Homo sapiens GON7 (EKC/KEOPS complex subunit GON7) (entries 1 to 154 of 309)

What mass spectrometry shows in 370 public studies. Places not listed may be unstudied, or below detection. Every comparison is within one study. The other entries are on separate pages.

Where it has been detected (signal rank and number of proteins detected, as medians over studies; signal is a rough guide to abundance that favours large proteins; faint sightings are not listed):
  QH cells | #570 of 3500 (1 study)
  NLF cells | #600 of 3600 (1 study)
  OE33 cells | #650 of 3700 (1 study)
  BEAS-2B cells | #540 of 2500 (1 study)
  NBL-S cells | #680 of 3900 (1 study)
  BeWo b30 cells | #840 of 4000 (1 study)
  telencephalic organoids | #1100 of 5900 (1 study)
  HEK293T cells (Homo sapiens with Severe acute respiratory syndrome coronavirus 2) | #1000 of 5200 (1 study)
  mobilized peripheral blood CD34+ cells | #1400 of 8300 (1 study)
  AMO-1 cells | #1100 of 5300 (1 study)
  BT-20 cells | #980 of 4000 (1 study)
  leukemic stem/progenitor cells | #1400 of 7800 (1 study)
  BT40 cells | #1100 of 4600 (1 study)
  lung microvascular endothelial cells | #1200 of 4600 (1 study)
  jejunal enteroids | #1400 of 6700 (1 study)
  lung tumor | #1600 of 6800 (2 studies, 390 to 2800)
  mammary xenograft tumor (Homo sapiens with Mus musculus) | #1700 of 8100 (1 study)
  PeTa cells | #1200 of 3700 (1 study)
  pancreatic cancer cell lines | #1200 of 3500 (1 study)
  cultured breast cell line | #1700 of 6900 (1 study)
  Flp-In 293 cells | #1900 of 7700 (1 study)
  Jurkat cells | #1700 of 5900 (12 studies, middle half 1300 to 2500)
  jejunal mucosa | #1800 of 6400 (1 study)
  neutrophils | #1600 of 5000 (1 study)
  WaGa cells (Homo sapiens with Merkel cell polyomavirus) | #1500 of 4200 (1 study)
  H460 cells | #1200 of 3000 (1 study)
  synovial fibroblasts | #1500 of 4100 (2 studies, 520 to 2500)
  jejunal enterocytes | #1900 of 6200 (1 study)
  PSN1 cells | #2300 of 8900 (1 study)
  H1975 cells | #1400 of 3000 (1 study)
  Huh7 xenograft tumor (Homo sapiens with Mus musculus) | #1600 of 4400 (1 study)
  HEK293T cells | #1900 of 5800 (19 studies, middle half 1400 to 2500)
  HMy2.C1R cells | #2200 of 7700 (1 study)
  OPM-2 cells | #2300 of 8100 (1 study)
  SK-MEL-239 cells | #1700 of 4700 (1 study)
  SK-BR-3 cells | #1700 of 4500 (2 studies, 1500 to 1900)
  tumor interstitial fluid | #1200 of 2200 (1 study)
  chronic lymphocytic leukemia cells | #1600 of 4000 (2 studies, 1200 to 2100)
  EBC-1 cells | #1800 of 5000 (2 studies, 1300 to 2400)
  skin fibroblasts | #2200 of 6800 (2 studies, 1600 to 2700)
  SW480 and SW620 cells | #1600 of 3700 (1 study)
  endothelial colony forming cells | #2400 of 8300 (1 study)
  A2780 cells | #2300 of 7300 (3 studies, 770 to 3700)
  colorectal tumor | #2100 of 6100 (3 studies, 1400 to 5600)
  H1688 cells | #1200 of 2200 (1 study)
  iPSC-derived macrophages | #2100 of 6400 (2 studies, 1800 to 2500)
  HEK293 Flp-In cells | #2500 of 8400 (1 study)
  intestine | #1200 of 2200 (1 study)
  prostate cancer cells | #2500 of 8400 (2 studies, 2000 to 2900)
  HAP1 cells | #2400 of 7600 (3 studies, 2100 to 2800)
  MelJuSo cells | #2300 of 6700 (1 study)
  DKFZ-BT66 cells | #2200 of 5700 (1 study)
  glioblastoma stem cells | #1700 of 3400 (1 study)
  SCC-25 cells | #1600 of 3300 (1 study)
  colorectal cancer organoid cells | #2000 of 4700 (2 studies, 1000 to 2900)
  thymus | #1600 of 3100 (1 study)
  NB4 cells | #1800 of 3800 (1 study)
  Ramos cells | #2000 of 4500 (3 studies, 1600 to 2200)
  SK-N-SH cells (Homo sapiens with Severe acute respiratory syndrome coronavirus 2) | #2000 of 4600 (1 study)
  peripheral blood mononuclear cells | #2300 of 5900 (2 studies, 1600 to 3000)
  lung | #2600 of 7800 (2 studies, 2400 to 2800)
  K562 cells | #2500 of 7100 (11 studies, middle half 2200 to 3900)
  BE(2)-C cells | #1800 of 3500 (1 study)
  aortic smooth muscle cells | #2200 of 5300 (1 study)
  monocyte-derived macrophages | #2200 of 5000 (4 studies, 1300 to 3700)
  skin organoid epidermis | #2600 of 7100 (1 study)
  CD3+ T cells | #1700 of 3100 (1 study)
  iPSC-derived cardiomyocytes | #2500 of 6500 (3 studies, 1800 to 6100)
  RC-K8 cells | #2700 of 7800 (1 study)
  OCI cells | #1600 of 2600 (1 study)
  mature monocyte-derived dendritic cells | #2000 of 3800 (1 study)
  naive pluripotent stem cells | #2100 of 4300 (1 study)
  MKL-1 cells (Homo sapiens with Merkel cell polyomavirus) | #2000 of 3900 (1 study)
  RPMI 8226 cells | #2300 of 4900 (1 study)
  conventional CD4+ T cells | #1800 of 3000 (1 study)
  hepatocytes | #2200 of 4500 (1 study)
  regulatory T cells | #1800 of 3100 (1 study)
  CD8+ T cells | #1700 of 2600 (1 study)
  Kasumi-1 cells | #1800 of 3000 (1 study)
  melanoma tumor | #1700 of 2700 (1 study)
  LP-1 cells | #3000 of 8100 (1 study)
  HCT116 cells | #2600 of 5900 (16 studies, middle half 2400 to 3500)
  monocytes | #2100 of 3900 (1 study)
  bone marrow mesenchymal stromal cells | #2600 of 5800 (1 study)
  DLD-1 cells | #3300 of 9300 (2 studies, 1700 to 4900)
  gastric cancer cell lines | #3000 of 7500 (1 study)
  iPSC-derived dopaminergic neurons | #3300 of 8800 (1 study)
  HMC3 cells | #3100 of 8100 (2 studies, 1800 to 4500)
  bone marrow plasma cells | #2500 of 4900 (2 studies, 1300 to 3700)
  peripheral blood AML blasts | #2600 of 5500 (1 study)
  PC-3 cells | #3100 of 7500 (5 studies, 2200 to 4500)
  lymphoma cell lines | #3400 of 9100 (1 study)
  THP-1 cells | #2500 of 5000 (4 studies, 1100 to 3800)
  T47D cells | #2200 of 3700 (2 studies, 1800 to 2600)
  head and neck squamous cell carcinoma tumor | #3500 of 9200 (1 study)
  Merkel cell carcinoma xenograft tumor (Homo sapiens with Mus musculus) | #3800 of 11000 (1 study)
  peripheral blood leukemia cells | #2700 of 5600 (3 studies, 2600 to 2800)
  LNCaP cells | #3400 of 8800 (1 study)
  MOLM-13 cells | #2800 of 5800 (2 studies, 1500 to 4100)
  HPB-ALL cells | #2100 of 3200 (1 study)
  MV4-11 cells | #2600 of 5200 (4 studies, 1800 to 4000)
  KMS-34 cells | #2500 of 4700 (1 study)
  MCF-7 cells | #2500 of 4600 (13 studies, middle half 1700 to 4400)
  pancreatic neuroendocrine neoplasm | #3100 of 7000 (1 study)
  dermal fibroblasts | #3000 of 6300 (2 studies, 1400 to 4500)
  SUP-T1 cells | #2100 of 3100 (1 study)
  AsPC-1 cells | #3100 of 6700 (1 study)
  epidermis of skin equivalent | #2300 of 3700 (1 study)
  BT-474 cells | #3400 of 8000 (2 studies, 2800 to 3900)
  HEK293 cells | #3100 of 6900 (17 studies, middle half 2300 to 3900)
  colon mucosa | #2100 of 3000 (1 study)
  monocyte-derived mature dendritic cells | #2400 of 3900 (1 study)
  neural progenitor cells | #2900 of 5700 (1 study)
  glioblastoma cells | #3200 of 6900 (2 studies, 2400 to 4000)
  451Lu cells | #2400 of 4000 (1 study)
  A549 cells (Homo sapiens with Severe acute respiratory syndrome coronavirus 2) | #3000 of 6000 (2 studies, 2600 to 3300)
  SK-HEP-1 cells | #2300 of 3600 (1 study)
  LOUCY cells | #2300 of 3600 (1 study)
  monocyte-derived mature dendritic cells (Homo sapiens with Human alphaherpesvirus 2) | #2400 of 3800 (1 study)
  22Rv1 cells | #2900 of 5600 (2 studies, 2400 to 3400)
  ALL-SIL cells | #2300 of 3300 (1 study)
  CD4+ T cells | #2800 of 5300 (2 studies, 1600 to 4100)
  MM.1S cells | #3100 of 6200 (4 studies, 2100 to 3800)
  HL-60 cells | #3000 of 5600 (2 studies, 1900 to 4000)
  H1299 cells | #3100 of 5900 (2 studies, 1100 to 5000)
  OCI-Ly1 cells | #3600 of 7900 (1 study)
  cardiac endothelial cells | #3700 of 8400 (1 study)
  granulosa cells | #2700 of 4600 (1 study)
  embryonic stem cells | #3700 of 8400 (2 studies, 1600 to 5700)
  MEG-01 cells | #3400 of 7300 (2 studies, 2700 to 4200)
  HFFF-TERT fibroblasts (Homo sapiens with human cytomegalovirus) | #3100 of 5800 (1 study)
  AC16 cells (Homo sapiens with Severe acute respiratory syndrome coronavirus 2) | #2700 of 4400 (1 study)
  aortic endothelial cells | #3800 of 8600 (1 study)
  skin-derived mast cells | #2600 of 4100 (1 study)
  MIA PaCa-2 cells | #3200 of 6100 (3 studies, 2300 to 3700)
  AML cells | #3200 of 6000 (1 study)
  skeletal muscle myotubes | #2500 of 3600 (1 study)
  CCRF-CEM cells | #2500 of 3600 (1 study)
  OVCAR-8 cells | #3200 of 6000 (1 study)
  HUVEC-CS cells | #3200 of 5900 (1 study)
  T-ALL cells | #2900 of 4800 (2 studies, 960 to 4800)
  OCI-AML2 cells | #3000 of 5200 (2 studies, 2100 to 4000)
  ovarian tumor | #3800 of 8100 (2 studies, 3400 to 4100)
  monocyte-derived mature dendritic cells (Homo sapiens with Human alphaherpesvirus 1) | #2600 of 3900 (1 study)
  DKFZ-BT40 cells | #3200 of 5600 (1 study)
  lung endothelial cells | #3900 of 8500 (1 study)
  SW620 cells | #3100 of 5200 (2 studies, 1400 to 4800)
  U1 cells (Homo sapiens with Human immunodeficiency virus 1) | #3400 of 6400 (1 study)
  SW480 cells | #3900 of 8200 (4 studies, 2400 to 5000)
  PANC-1 cells | #3700 of 7200 (4 studies, 3000 to 3900)
  cerebral organoids | #3700 of 7200 (4 studies, 2100 to 4800)
  kidney endothelial cells | #4000 of 8500 (1 study)
  HFFF-TERT fibroblasts (Homo sapiens with Human betaherpesvirus 5) | #3800 of 7800 (1 study)
  A1847 cells | #2900 of 4400 (1 study)